CaMKII – Calcium/calmodulin-dependent protein kinase type II alpha chain in Drosophila melanogaster

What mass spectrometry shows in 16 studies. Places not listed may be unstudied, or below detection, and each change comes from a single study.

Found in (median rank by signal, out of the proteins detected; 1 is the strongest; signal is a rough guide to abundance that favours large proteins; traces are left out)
  head  rank 230 of 4600 (4 studies, 120 to 370)
  flight muscle  rank 500 of 2200 (1 study)
  whole body  rank 760 of 3100 (3 studies, 730 to 870)
  prepupa  rank 1600 of 6900 (1 study)
  larva  rank 1500 of 5100 (2 studies, 1200 to 1900)
  embryo  rank 900 of 1600 (1 study)
  male accessory gland  rank 1000 of 1600 (1 study)
  S2R+ cells  rank 2000 of 4200 (1 study)
  testis  rank 3600 of 5700 (1 study)

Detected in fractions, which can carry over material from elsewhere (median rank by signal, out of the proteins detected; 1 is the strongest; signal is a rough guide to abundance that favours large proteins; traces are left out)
  brain, mitochondria  rank 610 of 2000 (1 study)

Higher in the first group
  salm knockdown vs wild type, in indirect flight muscles of adult Drosophila melanogaster: 2.1× (n=2)
  RpS3 heterozygous mutant vs wild type, in wing imaginal discs of third-instar larvae of Drosophila melanogaster: 1.6× (n=3)

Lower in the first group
  POLγ exonuclease-deficient mtDNA mutator vs tamas wild-type control, in fat body of third instar Drosophila melanogaster larvae: 3.3× (n=4)

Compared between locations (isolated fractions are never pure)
  jump muscle vs flight muscle, in Drosophila melanogaster: 2.8× higher (n=2)